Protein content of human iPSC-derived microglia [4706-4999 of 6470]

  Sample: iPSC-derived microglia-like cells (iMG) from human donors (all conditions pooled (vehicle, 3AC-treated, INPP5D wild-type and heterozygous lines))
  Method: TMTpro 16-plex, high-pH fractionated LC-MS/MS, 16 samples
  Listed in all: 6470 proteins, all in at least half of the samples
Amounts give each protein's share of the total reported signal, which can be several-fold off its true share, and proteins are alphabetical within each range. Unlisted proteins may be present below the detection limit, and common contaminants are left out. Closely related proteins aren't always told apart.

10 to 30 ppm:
  Angio-associated migratory cell protein (AAMP)
  ATP-binding cassette sub-family C member 10 (ABCC10)
  Actin-related protein 5 (ACTR5)
  Actin-related protein 6 (ACTR6)
  Actin-related protein 8 (ACTR8)
  AF4/FMR2 family member 4 (AFF4)
  Adenylate kinase isoenzyme 6 (AK6)
  A-kinase anchor protein 1, mitochondrial (AKAP1)
  Aldehyde dehydrogenase X, mitochondrial (ALDH1B1)
  Ankyrin repeat and IBR domain-containing protein 1 (ANKIB1)
  Ankyrin repeat and MYND domain-containing protein 2 (ANKMY2)
  Ankyrin repeat domain-containing protein 30A (ANKRD30A)
  AP-1 complex-associated regulatory protein (AP1AR)
  AP-4 complex subunit beta-1 (AP4B1)
  Aprataxin (APTX)
  ADP-ribosylation factor-like protein 5A (ARL5A)
  ASNSD1 upstream open reading frame protein (ASDURF)
  V-type proton ATPase 116 kDa subunit a 2 (ATP6V0A2)
  Probable phospholipid-transporting ATPase IIB (ATP9B)
  Bcl-2-like protein 1 (BCL2L1)
  Breakpoint cluster region protein (BCR)
  BIVM-ERCC5 readthrough (BIVM-ERCC5)
  Biogenesis of lysosome-related organelles complex 1 subunit 3 (BLOC1S3)
  Integrator complex assembly factor BRAT1 (BRAT1)
  Bromodomain-containing protein 7 (BRD7)
  Ribosome biogenesis protein BRX1 homolog (BRIX1)
  Bone marrow stromal antigen 2 (BST2)
  Phospholipid transfer protein C2CD2L (C2CD2L)
  UPF0489 protein C5orf22 (C5orf22)
  Calcineurin-binding protein cabin-1 (CABIN1)
  Caspase-10 (CASP10)
  Chromobox protein homolog 8 (CBX8)
  Cyclin-Y-like protein 1 (CCNYL1)
  C-C chemokine receptor type 6 (CCR6)
  T-cell surface glycoprotein CD1e, membrane-associated (CD1E)
  CD276 antigen (CD276)
  Membrane cofactor protein (CD46)
  Complement component C1q receptor (CD93)
  Anaphase-promoting complex subunit CDC26 (CDC26)
  Cyclin-dependent kinase 17 (CDK17)
  Phosphatidate cytidylyltransferase 2 (CDS2)
  CCAAT/enhancer-binding protein alpha (CEBPA)
  Centrosomal protein of 192 kDa (CEP192)
  Centrosomal protein of 55 kDa (CEP55)
  Chromatin assembly factor 1 subunit A (CHAF1A)
  Coiled-coil-helix-coiled-coil-helix domain-containing protein 7 (CHCHD7)
  Probable cytosolic iron-sulfur protein assembly protein CIAO1 (CIAO1)
  H(+)/Cl(-) exchange transporter 5 (CLCN5)
  Cytokine-dependent hematopoietic cell linker (CLNK)
  Cisplatin resistance related protein CRR9p, isoform CRA_c (CLPTM1L)
  Coenzyme Q-binding protein COQ10 homolog B, mitochondrial (COQ10B)
  Coronin-2A (CORO2A)
  Heme A synthase COX15 (COX15)
  Protein CREG1 (CREG1)
  Cytoplasmic FMR1-interacting protein (CYFIP2)
  Cytohesin-3 (CYTH3)
  Death-associated protein kinase 3 (DAPK3)
  DDB1- and CUL4-associated factor 11 (DCAF11)
  DDB1- and CUL4-associated factor 15 (DCAF15)
  Probable ATP-dependent RNA helicase DDX20 (DDX20)
  ATP-dependent RNA helicase DDX3Y (DDX3Y)
  ATP-dependent RNA helicase DDX54 (DDX54)
  Derlin-2 (DERL2)
  Deoxyhypusine synthase (DHPS)
  Probable ATP-dependent RNA helicase DHX35 (DHX35)
  rRNA adenine N(6)-methyltransferase (DIMT1)
  DIS3-like exonuclease 1 (DIS3L)
  Dedicator of cytokinesis protein 7 (DOCK7)
  Zinc finger protein ubi-d4 (DPF2)
  tRNA-dihydrouridine(20) synthase (DUS2)
  Dual specificity protein phosphatase 12 (DUSP12)
  ER degradation-enhancing alpha-mannosidase-like protein 2 (EDEM2)
  Peroxisomal bifunctional enzyme (EHHADH)
  Histone-lysine N-methyltransferase EHMT2 (EHMT2)
  eIF-2-alpha kinase GCN2 (EIF2AK4)
  Zinc phosphodiesterase ELAC protein 1 (ELAC1)
  Echinoderm microtubule-associated protein-like 1 (EML1)
  FAS-associated death domain protein (FADD)
  Protein FAM133B (FAM133B)
  Glycosaminoglycan xylosylkinase (FAM20B)
  Tumor necrosis factor receptor superfamily member 6 (FAS)
  F-box only protein 30 (FBXO30)
  F-box/WD repeat-containing protein 5 (FBXW5)
  Polyphosphoinositide phosphatase (FIG4)
  Friend leukemia integration 1 transcription factor (FLI1)
  Ketosamine-3-kinase (FN3KRP)
  Forkhead box protein K2 (FOXK2)
  Chromosome 10 open reading frame 4, isoform CRA_b (FRA10AC1)
  GRB2-associated-binding protein 2 (GAB2)
  Polypeptide N-acetylgalactosaminyltransferase 3 (GALNT3)
  Galactose-1-phosphate uridylyltransferase (GALT)
  Geranylgeranyl pyrophosphate synthase (GGPS1)
  Glutathione hydrolase 1 proenzyme (GGT1)
  GTPase IMAP family member 6 (GIMAP6)
  DNA replication complex GINS protein PSF3 (GINS3)
  Glycosylated lysosomal membrane protein (GLMP)
  Guanine nucleotide-binding protein subunit alpha-11 (GNA11)
  Guanine nucleotide-binding protein G(I)/G(S)/G(O) subunit gamma-10 (GNG10)
  N-acetylglucosamine-1-phosphotransferase subunits alpha/beta (GNPTAB)
  Golgi SNAP receptor complex member 2 (GOSR2)
  G patch domain-containing protein 11 (GPATCH11)
  GTP-binding protein 10 (GTPBP10)
  Translation factor GUF1, mitochondrial (GUF1)
  Putative histone H2B type 2-C (H2BC20P)
  HAUS augmin-like complex subunit 3 (HAUS3)
  HLA class II histocompatibility antigen, DQ alpha 1 chain (HLA-DQA1)
  High mobility group nucleosome-binding domain-containing protein 4 (HMGN4)
  Protein Hook homolog 2 (HOOK2)
  Inhibitor of nuclear factor kappa-B kinase subunit epsilon (IKBKE)
  Interleukin-34 (IL34)
  Chromatin-remodeling ATPase INO80 (INO80)
  Inositol polyphosphate 1-phosphatase (INPP1)
  Integrator complex subunit 10 (INTS10)
  Iron-responsive element-binding protein 2 (IREB2)
  Iron-sulfur cluster assembly 2 homolog, mitochondrial (ISCA2)
  Transcription factor JunB (JUNB)
  Kelch repeat and BTB domain-containing protein 2 (KBTBD2)
  Potassium channel subfamily K member 13 (KCNK13)
  Lysine-specific histone demethylase 1B (KDM1B)
  Lysine-specific demethylase 4A (KDM4A)
  Lysine-specific demethylase 6A (KDM6A)
  Kinase D-interacting substrate of 220 kDa (KIDINS220)
  Kinesin-like protein KIF3A (KIF3A)
  Linker for activation of T-cells family member 2 (LAT2)
  Low-density lipoprotein receptor (LDLR)
  LHFPL tetraspan subfamily member 2 protein (LHFPL2)
  Leukocyte immunoglobulin-like receptor subfamily B member 2 (LILRB2)
  Lon protease homolog 2, peroxisomal (LONP2)
  U6 snRNA-associated Sm-like protein LSm6 (LSM6)
  Lysophospholipase-like protein 1 (LYPLAL1)
  Mitotic spindle assembly checkpoint protein MAD2A (MAD2L1)
  Transcription factor MafG (MAFG)
  Protein MAK16 homolog (MAK16)
  Mannosyl-oligosaccharide 1,2-alpha-mannosidase IB (MAN1A2)
  Mitogen-activated protein kinase kinase kinase 1 (MAP3K1)
  Mitogen-activated protein kinase 8 (MAPK8)
  Acyl-coenzyme A thioesterase MBLAC2 (MBLAC2)
  Induced myeloid leukemia cell differentiation protein Mcl-1 (MCL1)
  Mucolipin-2 (MCOLN2)
  Mapk-regulated corepressor-interacting protein 1 (MCRIP1)
  Menin (MEN1)
  Probable methyltransferase-like protein 25 (METTL25)
  Multiple inositol polyphosphate phosphatase 1 (MINPP1)
  E3 ubiquitin-protein ligase makorin-1 (MKRN1)
  Max-like protein X (MLX)
  DNA-3-methyladenine glycosylase (MPG)
  Myelin protein zero-like protein 1 (MPZL1)
  rRNA methyltransferase 1, mitochondrial (MRM1)
  Large ribosomal subunit protein bL34m (MRPL34)
  Small ribosomal subunit protein uS14m (MRPS14)
  RNA-binding protein Musashi homolog 2 (MSI2)
  Protein misato homolog 1 (MSTO1)
  Transcription termination factor 4, mitochondrial (MTERF4)
  Mitochondrial fission regulator 1-like (MTFR1L)
  Myosin-14 (MYH14)
  Unconventional myosin-Vb (MYO5B)
  Mitotic-spindle organizing protein 2B (MZT2B)
  Cytoplasmic protein NCK2 (NCK2)
  E3 ubiquitin-protein ligase NEDD4 (NEDD4)
  NFU1 iron-sulfur cluster scaffold homolog, mitochondrial (NFU1)
  Nucleolar complex protein 4 homolog (NOC4L)
  U3 small nucleolar RNA-associated protein NOL7 (NOL7)
  Nurim (NRM)
  Histone-lysine N-methyltransferase NSD3 (NSD3)
  Non-structural maintenance of chromosomes element 3 homolog (NSMCE3)
  Nucleoside diphosphate-linked moiety X motif 6 (NUDT6)
  2'-5'-oligoadenylate synthase 2 (OAS2)
  Esterase OVCA2 (OVCA2)
  PAN2-PAN3 deadenylation complex subunit PAN3 (PAN3)
  Myomegalin (PDE4DIP)
  Peroxisomal targeting signal 1 receptor (PEX5)
  PHD finger protein 20-like protein 1 (PHF20L1)
  5-phosphohydroxy-L-lysine phospho-lyase (PHYKPL)
  Phosphatidylinositol 3-kinase regulatory subunit beta (PIK3R2)
  Phosphoinositide 3-kinase regulatory subunit 6 (PIK3R6)
  Phospholipase D1 (PLD1)
  Pleckstrin homology domain-containing family M member 1 (PLEKHM1)
  Plasminogen receptor (KT) (PLGRKT)
  Proteolipid protein 2 (PLP2)
  Polyamine-modulated factor 1 (PMF1)
  Arginine/serine-rich protein PNISR (PNISR)
  Calcium-independent phospholipase A2-gamma (PNPLA8)
  Protein O-glucosyltransferase 1 (POGLUT1)
  Protein O-glucosyltransferase 2 (POGLUT2)
  DNA polymerase delta subunit 3 (POLD3)
  DNA-directed RNA polymerase II subunit RPB9 (POLR2I)
  DNA-directed RNA polymerase II subunit GRINL1A (POLR2M)
  Protection of telomeres protein 1 (POT1)
  Liprin-beta-1 (PPFIBP1)
  Protein phosphatase 1M (PPM1M)
  Serine/threonine-protein phosphatase 2A 55 kDa regulatory subunit B delta isoform (PPP2R2D)
  Proline-rich protein PRCC (PRCC)
  DNA primase large subunit (PRIM2)
  Protein arginine N-methyltransferase 9 (PRMT9)
  Mitochondrial ribonuclease P catalytic subunit (PRORP)
  Proline-rich protein 12 (PRR12)
  Protein PRRC2B (PRRC2B)
  Phosphoribosyltransferase domain-containing protein 1 (PRTFDC1)
  Protein prenyltransferase alpha subunit repeat-containing protein 1 (PTAR1)
  Pituitary tumor-transforming gene 1 protein-interacting protein (PTTG1IP)
  Periodic tryptophan protein 2 homolog (PWP2)
  Paxillin (PXN)
  Pyridine nucleotide-disulfide oxidoreductase domain-containing protein 1 (PYROXD1)
  Ras-related GTP-binding protein RAB39 (RAB34)
  Retinoic acid-induced protein 1 (RAI1)
  Ras association domain-containing protein 4 (RASSF4)
  RNA-binding protein 33 (RBM33)
  Receptor expression-enhancing protein 4 (REEP4)
  Regulator of G-protein signaling 18 (RGS18)
  Ras and Rab interactor 1 (RIN1)
  Serine/threonine-protein kinase RIO2 (RIOK2)
  E3 ubiquitin-protein ligase RNF5 (RNF5)
  Ribose-5-phosphate isomerase (RPIA)
  Ribonuclease P protein subunit p38 (RPP38)
  Ribosomal protein eS27-like (RPS27L)
  Ribonucleoside-diphosphate reductase subunit M2 B (RRM2B)
  Lysine-specific demethylase 9 (RSBN1)
  Small COPII coat GTPase SAR1A (SAR1A)
  L-serine dehydratase/L-threonine deaminase (SDS)
  Sentrin-specific protease 3 (SENP3)
  Scm-like with four MBT domains protein 2 (SFMBT2)
  Sideroflexin-4 (SFXN4)
  Sharpin (SHARPIN)
  Shiftless antiviral inhibitor of ribosomal frameshifting protein (SHFL)
  E3 ubiquitin-protein ligase SHPRH (SHPRH)
  Serine/threonine-protein kinase SIK3 (SIK3)
  Src-like-adapter (SLA)
  Solute carrier family 25 member 35 (SLC25A35)
  Sulfate transporter (SLC26A2)
  Solute carrier family 35 member F6 (SLC35F6)
  Transporter (SLC6A6)
  Sodium/hydrogen exchanger (SLC9A6)
  SWI/SNF-related matrix-associated actin-dependent regulator of chromatin subfamily A member 1 (SMARCA1)
  SWI/SNF-related matrix-associated actin-dependent regulator of chromatin subfamily D member 1 (SMARCD1)
  Snurportin-1 (SNUPN)
  SPATS2-like protein (SPATS2L)
  Serum response factor-binding protein 1 (SRFBP1)
  SRSF protein kinase 1 (SRPK1)
  StAR-related lipid transfer protein 7, mitochondrial (STARD7)
  Stromal interaction molecule 2 (STIM2)
  STE20-related kinase adapter protein alpha (STRADA)
  Surfeit locus protein 6 (SURF6)
  Nesprin-1 (SYNE1)
  TGF-beta-activated kinase 1 and MAP3K7-binding protein 2 (TAB2)
  Transcription initiation factor TFIID subunit 11 (TAF11)
  Transcription initiation factor TFIID subunit 8 (TAF8)
  Phosphatidate cytidylyltransferase, mitochondrial (TAMM41)
  Tapasin (TAPBP)
  RISC-loading complex subunit TARBP2 (TARBP2)
  TARSL2 protein (TARSL2)
  Deoxyribonuclease TATDN3 (TATDN3)
  Tax1-binding protein 1 (TAX1BP1)
  Carabin (TBC1D10C)
  TBC1 domain family member 24 (TBC1D24)
  TBC1 domain family member 9 (TBC1D9)
  TATA-box-binding protein (TBP)
  Tyrosyl-DNA phosphodiesterase 2 (TDP2)
  Thrombomodulin (THBD)
  Acyl-coenzyme A thioesterase THEM4 (THEM4)
  Protein timeless homolog (TIMELESS)
  Mitochondrial import inner membrane translocase subunit Tim10 B (TIMM10B)
  Mitochondrial import inner membrane translocase subunit Tim17-B (TIMM17B)
  Mitochondrial import inner membrane translocase subunit Tim29 (TIMM29)
  Transducin-like enhancer protein 1 (TLE1)
  Transmembrane 7 superfamily member 3 (TM7SF3)
  Transmembrane protein 131 (TMEM131)
  DGAT1/2-independent enzyme synthesizing storage lipids (TMEM68)
  Taperin (TPRN)
  Tumor necrosis factor receptor type 1-associated DEATH domain protein (TRADD)
  tRNA (guanine(26)-N(2))-dimethyltransferase (TRMT1)
  Multifunctional methyltransferase subunit TRM112-like protein (TRMT112)
  tRNA (adenine(58)-N(1))-methyltransferase non-catalytic subunit TRM6 (TRMT6)
  Tetraspanin-31 (TSPAN31)
  Gamma-tubulin complex component 4 (TUBGCP4)
  Ubiquitin-conjugating enzyme E2 E1 (UBE2E1)
  Ubiquitin carboxyl-terminal hydrolase isozyme L1 (UCHL1)
  E3 ubiquitin-protein ligase UHRF2 (UHRF2)
  Protein unc-119 homolog B (UNC119B)
  Ubiquinol-cytochrome-c reductase complex assembly factor 2 (UQCC2)
  USP6 N-terminal-like protein (USP6NL)
  Vacuolar ATPase assembly protein VMA12 (VMA12)
  Vacuolar protein sorting-associated protein 72 homolog (VPS72)
  Wiskott-Aldrich syndrome protein family member 1 (WASF1)
  WD repeat-containing protein 20 (WDR20)
  tRNA (guanine-N(7)-)-methyltransferase non-catalytic subunit WDR4 (WDR4)
  Y-box-binding protein 3 (YBX3)
  YTH domain-containing family protein 2 (YTHDF2)
  YY1-associated protein 1 (YY1AP1)
  Zinc finger and BTB domain-containing protein 47 (ZBTB47)
  Zinc finger E-box-binding homeobox 2 (ZEB2)
  Zinc finger FYVE domain-containing protein 21 (ZFYVE21)
  Zinc finger protein 22 (ZNF22)
  Zinc finger protein 516 (ZNF516)
  Zinc finger protein 787 (ZNF787)